## SERPINB9 – Serpin family B member 9, Macaca fascicularis [A0A2K5VZ63]

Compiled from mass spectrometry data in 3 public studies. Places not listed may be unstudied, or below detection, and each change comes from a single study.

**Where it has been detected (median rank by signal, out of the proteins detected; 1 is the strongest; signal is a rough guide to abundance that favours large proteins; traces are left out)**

- spinal cord	#570 of 5200 (1 study)
- liver	#1800 of 4300 (1 study)
- cerebral cortex	#2200 of 5300 (1 study)

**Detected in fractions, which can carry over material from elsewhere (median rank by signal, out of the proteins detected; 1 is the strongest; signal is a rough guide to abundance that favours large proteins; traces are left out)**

- cerebral cortex, synaptosomes	#2100 of 7900 (1 study)